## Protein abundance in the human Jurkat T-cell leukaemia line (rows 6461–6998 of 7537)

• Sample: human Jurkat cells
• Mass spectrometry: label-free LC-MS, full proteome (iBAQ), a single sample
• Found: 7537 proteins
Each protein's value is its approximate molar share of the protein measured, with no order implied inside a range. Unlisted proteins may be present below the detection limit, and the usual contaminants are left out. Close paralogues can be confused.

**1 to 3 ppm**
• ATP-binding cassette sub-family C member 4 (ABCC4)
• Lysophosphatidic acid phosphatase type 6 (ACP6)
• Actin, alpha skeletal muscle (ACTA1/ACTC1/ACTA2/…)
• Actin-related protein 3B (ACTR3B)
• Disintegrin and metalloproteinase domain-containing protein 17 (ADAM17)
• Probable inactive tRNA-specific adenosine deaminase-like protein 3 (ADAT3)
• Uncharacterized aarF domain-containing protein kinase 2 (ADCK2)
• Beta-adducin (ADD2)
• Activity-dependent neuroprotector homeobox protein 2 (ADNP2)
• Adenylosuccinate synthetase isozyme 1 (ADSS1)
• AF4/FMR2 family member 3 (AFF3)
• 1-acyl-sn-glycerol-3-phosphate acyltransferase delta (AGPAT4)
• Agrin (AGRN)
• Transcription factor Gibbin (AHDC1)
• RAC-gamma serine/threonine-protein kinase (AKT3)
• Protein angel homolog 1 (ANGEL1)
• Ankyrin repeat and IBR domain-containing protein 1 (ANKIB1)
• Ankyrin repeat domain-containing protein 11 (ANKRD11)
• AP-5 complex subunit beta-1 (AP5B1)
• Amyloid-beta A4 precursor protein-binding family A member 2 (APBA2)
• Amyloid beta precursor protein binding family B member 2 (APBB2)
• Adenomatous polyposis coli protein (APC)
• Amyloid beta precursor like protein 2 (APLP2)
• DNA dC->dU-editing enzyme APOBEC-3G (APOBEC3G)
• Apolipoprotein B receptor (APOBR)
• Amyloid protein-binding protein 2 (APPBP2)
• Rho GTPase-activating protein 10 (ARHGAP10)
• Armadillo repeat-containing protein 5 (ARMC5)
• Arylsulfatase B (ARSB)
• Aspartate beta-hydroxylase domain-containing protein 2 (ASPHD2)
• Putative Polycomb group protein ASXL2 (ASXL2)
• Cyclic AMP-dependent transcription factor ATF-6 alpha (ATF6)
• Cyclic AMP-dependent transcription factor ATF-6 beta (ATF6B)
• Beclin 1-associated autophagy-related key regulator (ATG14)
• Protein Atg16l2 (ATG16L2)
• Autophagy-related protein 2 homolog A (ATG2A)
• Atlastin-1 (ATL1)
• Phospholipid-transporting ATPase IA (ATP8A1)
• Probable phospholipid-transporting ATPase IIB (ATP9B)
• Autism susceptibility gene 2 protein (AUTS2)
• Axin-1 (AXIN1)
• Beta-1,3-galactosyltransferase 6 (B3GALT6)
• Beta-1,4-galactosyltransferase 3 (B4GALT3)
• Transcription regulator protein BACH1 (BACH1)
• Bromo adjacent homology domain-containing 1 protein (BAHD1)
• Basal cell adhesion molecule (BCAM)
• Breast carcinoma-amplified sequence 1 (BCAS1)
• Bcl-2-like protein 11 (BCL2L11)
• B-cell CLL/lymphoma 9-like protein (BCL9L)
• BEN domain-containing protein 5 (BEND5)
• BRD4-interacting chromatin-remodeling complex-associated protein (BICRA)
• BRD4-interacting chromatin-remodeling complex-associated protein-like (BICRAL)
• Bridge-like lipid transfer protein family member 1 (BLTP1)
• Breast cancer metastasis-suppressor 1-like protein (BRMS1L)
• BTB/POZ domain-containing protein 1 (BTBD1)
• BTB/POZ domain-containing protein 10 (BTBD10)
• Transmembrane protein C16orf54 (C16orf54)
• Complement component 1 Q subcomponent-binding protein, mitochondrial (C1QBP)
• Synaptic plasticity regulator PANTS (C22orf39)
• F-actin-uncapping protein LRRC16A (CARMIL1)
• Caspase-10 (CASP10)
• CASP8-associated protein 2 (CASP8AP2)
• Caspase-9 (CASP9)
• Zinc finger protein castor homolog 1 (CASZ1)
• Protein CBFA2T2 (CBFA2T2)
• Chromobox protein homolog 6 (CBX6)
• Coiled-coil domain-containing protein 102A (CCDC102A)
• Coiled-coil domain-containing protein 138 (CCDC138)
• Coiled-coil domain-containing protein 186 (CCDC186)
• G1/S-specific cyclin-D1 (CCND1)
• Serine/threonine-protein kinase MRCK gamma (CDC42BPG)
• Cyclin-dependent kinase 10 (CDK10)
• Cerebellar degeneration-related protein 2 (CDR2)
• Chromodomain Y-like protein (CDYL)
• Centromere-associated protein E (CENPE)
• Centromere protein V (CENPV)
• Centrosomal protein of 120 kDa (CEP120)
• Centrosomal protein of 135 kDa (CEP135)
• Complement factor D (CFD)
• Chromodomain-helicase-DNA-binding protein 7 (CHD7)
• Chromogranin-A (CHGA)
• Chondroitin sulfate glucuronyltransferase (CHPF2)
• Chloride intracellular channel protein 3 (CLIC3)
• Dual specificity protein kinase CLK2 (CLK2)
• Calmin (CLMN)
• Clathrin heavy chain 2 (CLTCL1)
• C-Maf-inducing protein (CMIP)
• Cap-specific mRNA (nucleoside-2'-O-)-methyltransferase 2 (CMTR2)
• Metal transporter CNNM2 (CNNM2)
• CCR4-NOT transcription complex subunit 6 (CNOT6)
• Protein canopy homolog 4 (CNPY4)
• Consortin (CNST)
• E3 ubiquitin-protein ligase COP1 (COP1)
• Coronin-2A (CORO2A)
• Protein cramped-like (CRAMP1)
• Chondroitin sulfate N-acetylgalactosaminyltransferase 2 (CSGALNACT2)
• C-terminal-binding protein 2 (CTBP2)
• CST complex subunit CTC1 (CTC1)
• Cullin-7 (CUL7)
• Cullin-9 (CUL9)
• Dual adapter for phosphotyrosine and 3-phosphotyrosine and 3-phosphoinositide (DAPP1)
• Serine/threonine-protein kinase DCLK1 (DCLK1)
• Protein artemis (DCLRE1C)
• Diacylglycerol kinase delta (DGKD)
• Dehydrogenase/reductase SDR family member 2, mitochondrial (DHRS2)
• DNA replication ATP-dependent helicase/nuclease DNA2 (DNA2)
• Dedicator of cytokinesis protein 4 (DOCK4)
• Inactive dipeptidyl peptidase 10 (DPP10)
• Dipeptidyl peptidase 8 (DPP8)
• Probable E3 ubiquitin-protein ligase DTX2 (DTX2)
• Segment polarity protein dishevelled homolog DVL-3 (DVL3)
• Decapping and exoribonuclease protein (DXO)
• Cytoplasmic dynein 2 light intermediate chain 1 (DYNC2LI1)
• Transcription factor E2F7 (E2F7)
• Endonuclease/exonuclease/phosphatase family domain-containing protein 1 (EEPD1)
• EF-hand calcium-binding domain-containing protein 14 (EFCAB14)
• Protein EFR3 homolog A (EFR3A)
• Eukaryotic translation initiation factor 2-alpha kinase 3 (EIF2AK3)
• ETS domain-containing protein Elk-1 (ELK1)
• Engulfment and cell motility protein 3 (ELMO3)
• Cytosolic endo-beta-N-acetylglucosaminidase (ENGASE)
• Ectonucleoside triphosphate diphosphohydrolase 6 (ENTPD6)
• Endosome-associated-trafficking regulator 1 (ENTR1)
• Ephrin type-A receptor 1 (EPHA1)
• DNA excision repair protein ERCC-8 (ERCC8)
• Ewing's tumor-associated antigen 1 (ETAA1)
• Exostosin-2 (EXT2)
• Exostosin-like 2 (EXTL2)
• Uncharacterized protein FAM241A (FAM241A)
• Protein FAM32A (FAM32A)
• Fanconi anemia group F protein (FANCF)
• FAST kinase domain-containing protein 3, mitochondrial (FASTKD3)
• Protocadherin Fat 1 (FAT1)
• Fibulin-2 (FBLN2)
• F-box/LRR-repeat protein 17 (FBXL17)
• F-box/LRR-repeat protein 4 (FBXL4)
• F-box/LRR-repeat protein 6 (FBXL6)
• F-box only protein 5 (FBXO5)
• F-box/WD repeat-containing protein 11 (FBXW11)
• Protein fem-1 homolog B (FEM1B)
• Tyrosine-protein kinase Fes/Fps (FES)
• FGGY carbohydrate kinase domain-containing protein (FGGY)
• Peptidyl-prolyl cis-trans isomerase FKBP9 (FKBP9)
• Formin-like protein 3 (FMNL3)
• Fructosamine-3-kinase (FN3K)
• Fibronectin type III domain-containing protein 3B (FNDC3B)
• Alpha-(1,3)-fucosyltransferase 4 (FUT4)
• Frizzled-6 (FZD6)
• Polypeptide N-acetylgalactosaminyltransferase 10 (GALNT10)
• Neutral alpha-glucosidase C (GANC)
• Flap endonuclease GEN homolog 1 (GEN1)
• Glucose-fructose oxidoreductase domain-containing protein 2 (GFOD2)
• GRB10-interacting GYF protein 1 (GIGYF1)
• Beta-galactosidase-1-like protein 2 (GLB1L2)
• Glycine dehydrogenase (decarboxylating), mitochondrial (GLDC)
• Zinc finger protein GLI4 (GLI4)
• Glycosyltransferase 8 domain-containing protein 1 (GLT8D1)
• Guanine nucleotide-binding protein G(z) subunit alpha (GNAZ)
• N-acetylglucosamine-1-phosphotransferase subunits alpha/beta (GNPTAB)
• Golgi integral membrane protein 4 (GOLIM4)
• Protein GOLM2 (GOLM2)
• Vasculin-like protein 1 (GPBP1L1)
• Glycerophosphocholine phosphodiesterase GPCPD1 (GPCPD1)
• Protein GREB1 (GREB1)
• G protein-coupled receptor kinase 5 (GRK5)
• Guanylate cyclase soluble subunit beta-1 (GUCY1B1)
• Host cell factor 2 (HCFC2)
• Polyamine deacetylase HDAC10 (HDAC10)
• Histone deacetylase 9 (HDAC9)
• HMG domain-containing protein 3 (HMGXB3)
• Homeobox protein Hox-C10 (HOXC10)
• Homeobox protein Hox-C4 (HOXC4)
• Homologous recombination OB-fold protein (HROB)
• Hyccin (HYCC1)
• Intraflagellar transport protein 57 homolog (IFT57)
• Inhibitor of nuclear factor kappa-B kinase-interacting protein (IKBIP)
• L-amino-acid oxidase (IL4I1)
• Insulinoma-associated protein 1 (INSM1)
• Interferon regulatory factor 9 (IRF9)
• T-cell immunomodulatory protein (ITFG1)
• Integrin alpha-3 (ITGA3)
• Inositol-trisphosphate 3-kinase C (ITPKC)
• Protein Jade-3 (JADE3)
• Tyrosine-protein kinase JAK3 (JAK3)
• Protein Jumonji (JARID2)
• Jerky protein homolog-like (JRKL)
• Cysteine-rich protein 2-binding protein (KAT14)
• Histone acetyltransferase KAT2A (KAT2A)
• BTB/POZ domain-containing protein KCTD3 (KCTD3)
• Uncharacterized protein KIAA1671 (KIAA1671)
• Kinesin-like protein KIF18B (KIF18B)
• Kinesin-like protein KIF20A (KIF20A)
• Kinesin-like protein KIF7 (KIF7)
• Importin subunit alpha-6 (KPNA5)
• Trans-3-hydroxy-L-proline dehydratase (L3HYPDH)
• Lethal(3)malignant brain tumor-like protein 3 (L3MBTL3)
• Leukocyte receptor cluster member 9 (LENG9)
• LIM domain kinase 2 (LIMK2)
• LLGL scribble cell polarity complex component 2 (LLGL2)
• Serine/threonine-protein kinase LMTK2 (LMTK2)
• Prolow-density lipoprotein receptor-related protein 1 (LRP1)
• Leucine-rich repeat-containing protein 28 (LRRC28)
• Putative nucleotidyltransferase MAB21L1 (MAB21L1)
• Mitogen-activated protein kinase kinase kinase 11 (MAP3K11)
• Mitogen-activated protein kinase kinase kinase kinase 3 (MAP4K3)
• Mitogen-activated protein kinase 6 (MAPK6)
• Nucleotidyltransferase MB21D2 (MB21D2)
• Methyl-CpG-binding domain protein 4 (MBD4)
• Calcium uniporter protein, mitochondrial (MCU)
• Mediator of RNA polymerase II transcription subunit 13 (MED13)
• tRNA N(3)-cytidine methyltransferase METTL8, mitochondrial (METTL8)
• Major facilitator superfamily domain-containing protein 12 (MFSD12)
• Alpha-1,3-mannosyl-glycoprotein 4-beta-N-acetylglucosaminyltransferase A (MGAT4A)
• MHC class I polypeptide-related sequence B (MICB)
• Melanophilin (MLPH)
• M-phase phosphoprotein 9 (MPHOSPH9)
• MPN domain-containing protein (MPND)
• Mpv17-like protein 2 (MPV17L2)
• rRNA methyltransferase 2, mitochondrial (MRM2)
• Maestro heat-like repeat-containing protein family member 1 (MROH1)
• Large ribosomal subunit protein uL30m (MRPL30)
• MSL complex subunit 3 (MSL3)
• Mitochondrial amidoxime-reducing component 1 (MTARC1)
• Mdm2-binding protein (MTBP)
• Microtubule cross-linking factor 1 (MTCL1)
• Mitochondrial ribosome-associated GTPase 1 (MTG1)
• Mitochondrial ribosome-associated GTPase 2 (MTG2)
• Myotubularin-related protein 10 (MTMR10)
• Mitochondrial nucleoid-associated protein 1 (MTNAP1)
• Unconventional myosin-Vb (MYO5B)
• NGFI-A-binding protein 1 (NAB1)
• Next to BRCA1 gene 1 protein (NBR1)
• Nuclear receptor coactivator 1 (NCOA1)
• Nebulette (NEBL)
• E3 ubiquitin-protein ligase NEDD4-like (NEDD4L)
• Endonuclease 8-like 2 (NEIL2)
• Serine/threonine-protein kinase Nek3 (NEK3)
• Nuclear factor of activated T-cells, cytoplasmic 4 (NFATC4)
• Nuclear factor 1 B-type (NFIB)
• Neugrin (NGRN)
• NHL repeat-containing protein 3 (NHLRC3)
• Ninein (NIN)
• NK-tumor recognition protein (NKTR)
• Neurogenic locus notch homolog protein 3 (NOTCH3)
• RNA-binding protein Nova-2 (NOVA2)
• Cytosolic 5'-nucleotidase 1A (NT5C1A)
• Nucleoside diphosphate-linked moiety X motif 6 (NUDT6)
• Protein OS-9 (OS9)
• Oxysterol-binding protein-related protein 7 (OSBPL7)
• tRNA N6-adenosine threonylcarbamoyltransferase, mitochondrial (OSGEPL1)
• OTU domain-containing protein 7B (OTUD7B)
• Phosphofurin acidic cluster sorting protein 2 (PACS2)
• Protein mono-ADP-ribosyltransferase PARP8 (PARP8)
• Protocadherin gamma-C3 (PCDHGC3)
• High affinity 3',5'-cyclic-AMP phosphodiesterase 7A (PDE7A)
• GPI inositol-deacylase (PGAP1)
• Post-GPI attachment to proteins factor 6 (PGAP6)
• Phosphatase and actin regulator 2 (PHACTR2)
• Polyhomeotic-like protein 1 (PHC1)
• Lysine-specific demethylase PHF2 (PHF2)
• PHD finger protein 20-like protein 1 (PHF20L1)
• E3 SUMO-protein ligase PIAS3 (PIAS3)
• Progesterone-induced-blocking factor 1 (PIBF1)
• Piezo-type mechanosensitive ion channel component 1 (PIEZO1)
• GPI ethanolamine phosphate transferase 2, catalytic subunit (PIGG)
• GPI ethanolamine phosphate transferase 1 (PIGN)
• Phosphoinositide 3-kinase regulatory subunit 5 (PIK3R5)
• Phosphatidylinositol 5-phosphate 4-kinase type-2 beta (PIP4K2B)
• Peroxisomal sarcosine oxidase (PIPOX)
• Plakophilin-4 (PKP4)
• Tissue-type plasminogen activator (PLAT)
• Puratrophin-1 (PLEKHG4)
• Inactive phospholipid phosphatase 7 (PLPP7)
• Plexin-B1 (PLXNB1)
• Pogo transposable element with KRAB domain (POGK)
• DNA polymerase lambda (POLL)
• Probable protein phosphatase 1N (PPM1N)
• Protein phosphatase 1 regulatory subunit 37 (PPP1R37)
• Serine/threonine-protein phosphatase 2A regulatory subunit B'' subunit alpha (PPP2R3A)
• Inactive tyrosine-protein kinase PRAG1 (PRAG1)
• Proline and serine-rich protein 2 (PROSER2)
• Receptor-type tyrosine-protein phosphatase eta (PTPRJ)
• tRNA pseudouridine synthase Pus10 (PUS10)
• Ras-related protein Rab-30 (RAB30)
• Ras-related protein Rab-3C (RAB3C)
• RPA-related protein RADX (RADX)
• Ral guanine nucleotide dissociation stimulator (RALGDS)
• Ras-specific guanine nucleotide-releasing factor RalGPS2 (RALGPS2)
• Rap guanine nucleotide exchange factor 2 (RAPGEF2)
• RNA-binding protein with multiple splicing (RBPMS)
• RCC1-like G exchanging factor-like protein (RCC1L)
• ATP-dependent DNA helicase Q4 (RECQL4)
• Tumor necrosis factor receptor superfamily member 19L (RELT)
• RNA exonuclease 1 homolog (REXO1)
• RanBP2-like and GRIP domain-containing protein 3 (RGPD3)
• Regulator of G-protein signaling 3 (RGS3)
• Rhophilin-2 (RHPN2)
• E3 ubiquitin-protein ligase RNF10 (RNF10)
• RING finger protein 145 (RNF145)
• E3 ubiquitin-protein ligase RNF169 (RNF169)
• Ribonuclease P protein subunit p21 (RPP21)
• Reticulon-3 (RTN3)
• RUN and FYVE domain-containing protein 2 (RUFY2)
• Runt-related transcription factor 2 (RUNX2)
• AP-4 complex accessory subunit RUSC1 (RUSC1)
• RWD domain-containing protein 2B (RWDD2B)
• Store-operated calcium entry-associated regulatory factor (SARAF)
• Spindle assembly abnormal protein 6 homolog (SASS6)
• Myotubularin-related protein 13 (SBF2)
• Syntenin-2 (SDCBP2)
• Selenocysteine insertion sequence-binding protein 2-like (SECISBP2L)
• Sentrin-specific protease 2 (SENP2)
• Sentrin-specific protease 6 (SENP6)
• Septin-10 (SEPTIN10)
• Sestrin-1 (SESN1)
• Sestrin-2 (SESN2)
• Histone-lysine N-methyltransferase SETD5 (SETD5)
• Seizure 6-like protein 2 (SEZ6L2)
• SH2 domain-containing protein 4A (SH2D4A)
• Endophilin-A3 (SH3GL3)
• Shiftless antiviral inhibitor of ribosomal frameshifting protein (SHFL)
• Serine/threonine-protein kinase SIK2 (SIK2)
• Solute carrier family 12 member 4 (SLC12A4)
• Solute carrier family 25 member 33 (SLC25A33)
• Sodium-coupled neutral amino acid transporter 5 (SLC38A5)
• Anion exchange protein 2 (SLC4A2)
• Electrogenic sodium bicarbonate cotransporter 1 (SLC4A4)
• Solute carrier family 66 member 3 (SLC66A3)
• Solute carrier family 7 member 14 (SLC7A14)
• Solute carrier organic anion transporter family member 4A1 (SLCO4A1)
• Single-strand selective monofunctional uracil DNA glycosylase (SMUG1)
• Protein-lysine N-methyltransferase SMYD4 (SMYD4)
• Synaptosomal-associated protein 25 (SNAP25)
• U11/U12 small nuclear ribonucleoprotein 35 kDa protein (SNRNP35)
• Sorting nexin-13 (SNX13)
• Sorting nexin-30 (SNX30)
• Son of sevenless homolog 1 (SOS1)
• Sp110 nuclear body protein (SP110)
• SRC kinase signaling inhibitor 1 (SRCIN1)
• Beta-galactoside alpha-2,6-sialyltransferase 1 (ST6GAL1)
• Serine/threonine-protein kinase 32C (STK32C)
• Serine/threonine-protein kinase 33 (STK33)
• Stonin-1 (STON1)
• Syntaxin-1A (STX1A)
• SUN domain-containing protein 1 (SUN1)
• Supervillin (SVIL)
• Synaptogyrin-3 (SYNGR3)
• Synaptophysin (SYP)
• Synaptotagmin-like protein 2 (SYTL2)
• Transforming acidic coiled-coil-containing protein 2 (TACC2)
• Tumor-associated calcium signal transducer 2 (TACSTD2)
• TATA box-binding protein-associated factor RNA polymerase I subunit B (TAF1B)
• TATA box-binding protein-associated factor RNA polymerase I subunit D (TAF1D)
• Transport and Golgi organization protein 2 homolog (TANGO2)
• Tax1-binding protein 3 (TAX1BP3)
• TBC1 domain family member 31 (TBC1D31)
• T-box transcription factor TBX2 (TBX2)
• Transcription factor 7-like 2 (TCF7L2)
• Trichoplein keratin filament-binding protein (TCHP)
• Dimethyladenosine transferase 2, mitochondrial (TFB2M)
• Transforming growth factor beta-1 proprotein (TGFB1)
• U6 snRNA (guanine-N(2))-methyltransferase THUMPD2 (THUMPD2)
• Metalloproteinase inhibitor 2 (TIMP2)
• Thymidine kinase 2, mitochondrial (TK2)
• Transducin-like enhancer protein 4 (TLE4)
• Transmembrane channel-like protein 8 (TMC8)
• Complex I assembly factor TMEM126B, mitochondrial (TMEM126B)
• Mechanosensitive cation channel TMEM63B (TMEM63B)
• Non-receptor tyrosine-protein kinase TNK1 (TNK1)
• Poly [ADP-ribose] polymerase tankyrase-1 (TNKS)
• Trinucleotide repeat-containing gene 18 protein (TNRC18)
• TOX high mobility group box family member 2 (TOX2)
• Trophoblast glycoprotein (TPBG)
• TNF receptor-associated factor 3 (TRAF3)
• Transcription intermediary factor 1-alpha (TRIM24)
• E3 ubiquitin-protein ligase TRIM37 (TRIM37)
• Tripartite motif-containing protein 46 (TRIM46)
• E3 ubiquitin-protein ligase TRIM8 (TRIM8)
• E3 ubiquitin-protein ligase TRIM9 (TRIM9)
• Probable tRNA (uracil-O(2)-)-methyltransferase (TRMT44)
• Mitochondrial tRNA-specific 2-thiouridylase 1 (TRMU)
• Transient receptor potential cation channel subfamily M member 7 (TRPM7)
• Transient receptor potential cation channel subfamily V member 2 (TRPV2)
• Teashirt homolog 1 (TSHZ1)
• Tetraspanin-9 (TSPAN9)
• Tetratricopeptide repeat protein 14 (TTC14)
• Twinkle mtDNA helicase (TWNK)
• Ubiquitin-protein ligase E3B (UBE3B)
• E3 ubiquitin-protein ligase E3D (UBE3D)
• Ubiquitin carboxyl-terminal hydrolase 25 (USP25)
• Ubiquitin carboxyl-terminal hydrolase 28 (USP28)
• Ubiquitin carboxyl-terminal hydrolase 42 (USP42)
• Histone demethylase UTY (UTY)
• Intermembrane lipid transfer protein VPS13B (VPS13B)
• WD repeat-containing protein 19 (WDR19)
• Protein WWC3 (WWC3)
• NEDD4-like E3 ubiquitin-protein ligase WWP1 (WWP1)
• Zinc finger and BTB domain-containing protein 14 (ZBTB14)
• Zinc finger and BTB domain-containing protein 2 (ZBTB2)
• Zinc finger and BTB domain-containing protein 5 (ZBTB5)
• Zinc finger CCCH domain-containing protein 3 (ZC3H3)
• Protein zer-1 homolog (ZER1)
• Zinc finger protein 90 homolog (ZFP90)
• Zinc finger protein ZFPM1 (ZFPM1)
• Zinc fingers and homeoboxes protein 1, isoform 2 (ZHX1-C8orf76/C8orf76)
• Zinc fingers and homeoboxes protein 3 (ZHX3)
• Zinc finger protein 185 (ZNF185)
• Zinc finger protein 219 (ZNF219)
• Zinc finger protein 276 (ZNF276)
• Putative zinc finger protein 286B (ZNF286B)
• Zinc finger protein 395 (ZNF395)
• Zinc finger protein 414 (ZNF414)
• Zinc finger protein 507 (ZNF507)
• Zinc finger protein 516 (ZNF516)
• Zinc finger protein 581 (ZNF581)
• Zinc finger protein 629 (ZNF629)
• Zinc finger protein 646 (ZNF646)
• Zinc finger protein 724 (ZNF724)
• Zinc finger protein 800 (ZNF800)
• DNA annealing helicase and endonuclease ZRANB3 (ZRANB3)
• Zinc finger and SCAN domain-containing protein 18 (ZSCAN18)
• Zinc finger and SCAN domain-containing protein 29 (ZSCAN29)

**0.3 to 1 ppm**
• ATP-binding cassette sub-family A member 2 (ABCA2)
• ATP-dependent translocase ABCB1 (ABCB1)
• ATP-binding cassette sub-family B member 6 (ABCB6)
• Acyl-CoA synthetase short-chain family member 3, mitochondrial (ACSS3)
• AFG1-like ATPase (AFG1L)
• Arf-GAP with GTPase, ANK repeat and PH domain-containing protein 1 (AGAP1)
• Protein angel homolog 2 (ANGEL2)
• Ankyrin-2 (ANK2)
• Rho guanine nucleotide exchange factor 11 (ARHGEF11)
• BAH and coiled-coil domain-containing protein 1 (BAHCC1)
• Bromodomain-containing protein 1 (BRD1)
• BTB/POZ domain-containing protein 9 (BTBD9)
• Tyrosine-protein kinase BTK (BTK)
• Uncharacterized protein C1orf159 (C1orf159)
• Calpain-15 (CAPN15)
• Caspase recruitment domain-containing protein 9 (CARD9)
• Cyclin-Q (CCNQ)
• Sororin (CDCA5)
• Centromere protein O (CENPO)
• Carbohydrate sulfotransferase 14 (CHST14)
• Chondroitin sulfate synthase 1 (CHSY1)
• CTD small phosphatase-like protein 2 (CTDSPL2)
• ATP-dependent RNA helicase DDX3Y (DDX3Y)
• DENN domain-containing protein 4B (DENND4B)
• GATOR1 complex protein DEPDC5 (DEPDC5)
• DnaJ homolog subfamily C member 30, mitochondrial (DNAJC30)
• Protein C-mannosyl-transferase DPY19L3 (DPY19L3)
• Segment polarity protein dishevelled homolog DVL-1 (DVL1/DVL1P1)
• E2F-associated phosphoprotein (EAPP)
• Enkurin domain-containing protein 1 (ENKD1)
• Ephrin type-B receptor 3 (EPHB3)
• Protein FAM204A (FAM204A)
• Fanconi anemia group A protein (FANCA)
• F-box only protein 11 (FBXO11)
• Ferry endosomal RAB5 effector complex subunit 3 (FERRY3)
• Fibroblast growth factor receptor 4 (FGFR4)
• Granule associated Rac and RHOG effector protein 1 (GARRE1)
• D-glucuronyl C5-epimerase (GLCE)
• Golgi membrane protein 1 (GOLM1)
• 3-hydroxy-3-methylglutaryl-coenzyme A reductase (HMGCR)
• Hydroxylysine kinase (HYKK)
• Integrin beta-7 (ITGB7)
• KN motif and ankyrin repeat domain-containing protein 4 (KANK4)
• Kinesin-like protein KIF13A (KIF13A)
• Kinesin-like protein KIF18A (KIF18A)
• Kelch domain-containing protein 3 (KLHDC3)
• Kelch-like protein 36 (KLHL36)
• Histone-lysine N-methyltransferase 2C (KMT2C)
• Inactive histone-lysine N-methyltransferase 2E (KMT2E)
• Ligand-dependent nuclear receptor-interacting factor 1 (LRIF1)
• Low-density lipoprotein receptor-related protein 8 (LRP8)
• Membrane-associated guanylate kinase, WW and PDZ domain-containing protein 1 (MAGI1)
• Mannosyl-oligosaccharide 1,2-alpha-mannosidase IA (MAN1A1)
• Mitogen-activated protein kinase kinase kinase 1 (MAP3K1)
• DNA helicase MCM8 (MCM8)
• DBH-like monooxygenase protein 1 (MOXD1)
• Unconventional myosin-IXa (MYO9A)
• N-alpha-acetyltransferase 40 (NAA40)
• Nuclear factor of activated T-cells 5 (NFAT5)
• NHS-like protein 3 (NHSL3)
• Nuclear receptor-binding protein 2 (NRBP2)
• Oxidoreductase NAD-binding domain-containing protein 1 (OXNAD1)
• Polycomb group RING finger protein 3 (PCGF3)
• 6-phosphofructo-2-kinase/fructose-2,6-bisphosphatase 4 (PFKFB4)
• Pleckstrin homology-like domain family B member 1 (PHLDB1)
• Inactive phospholipase C-like protein 1 (PLCL1)
• Plexin-D1 (PLXND1)
• Arginine/serine-rich protein PNISR (PNISR)
• Protein POF1B (POF1B)
• DNA polymerase iota (POLI)
• Protein O-linked-mannose beta-1,2-N-acetylglucosaminyltransferase 1 (POMGNT1)
• Protein phosphatase 1 regulatory inhibitor subunit 16B (PPP1R16B)
• 5'-AMP-activated protein kinase subunit gamma-2 (PRKAG2)
• Protein kinase C epsilon type (PRKCE)
• Protein PRR14L (PRR14L)
• Pentatricopeptide repeat-containing protein 2, mitochondrial (PTCD2)
• Sulfhydryl oxidase 1 (QSOX1)
• Retinoic acid-induced protein 1 (RAI1)
• Ras GTPase-activating protein 4 (RASA4/RASA4B)
• Receptor expression-enhancing protein 2 (REEP2)
• Proto-oncogene tyrosine-protein kinase receptor Ret (RET)
• RILP-like protein 1 (RILPL1)
• X-linked retinitis pigmentosa GTPase regulator (RPGR)
• Rhotekin (RTKN)
• Protein strawberry notch homolog 2 (SBNO2)
• Secretogranin-2 (SCG2)
• Sentrin-specific protease 7 (SENP7)
• Small G protein signaling modulator 3 (SGSM3)
• SH3 domain-binding protein 5-like (SH3BP5L)
• Solute carrier family 35 member F6 (SLC35F6)
• Sorbin and SH3 domain-containing protein 1 (SORBS1)
• Sperm-associated antigen 1 (SPAG1)
• Spermatogenesis-associated protein 13 (SPATA13)
• DNA-dependent metalloprotease SPRTN (SPRTN)
• Suppressor of tumorigenicity 7 protein (ST7)
• Serine/threonine-protein kinase 35 (STK35)
• Synemin (SYNM)
• Synaptopodin-2 (SYNPO2)
• F-box-like/WD repeat-containing protein TBL1X (TBL1X)
• Transcription factor 20 (TCF20)
• Transmembrane protein 87A (TMEM87A)
• Pseudouridylate synthase TRUB2, mitochondrial (TRUB2)
• Tetratricopeptide repeat protein 39A (TTC39A)
• Ubiquitin carboxyl-terminal hydrolase 40 (USP40)
• Ubiquitin carboxyl-terminal hydrolase 44 (USP44)
• UV-stimulated scaffold protein A (UVSSA)
• Intermembrane lipid transfer protein VPS13D (VPS13D)
• WD repeat-containing protein 46 (WDR46)
• Protein KIBRA (WWC1)
• Zinc finger and BTB domain-containing protein 1 (ZBTB1)
• 5'-3' DNA helicase ZGRF1 (ZGRF1)
• Zinc finger protein 407 (ZNF407)
• Zinc finger protein 525 (ZNF525)
• Zinc finger protein 655 (ZNF655)
• Zinc finger protein 771 (ZNF771)
• Zinc finger protein 839 (ZNF839)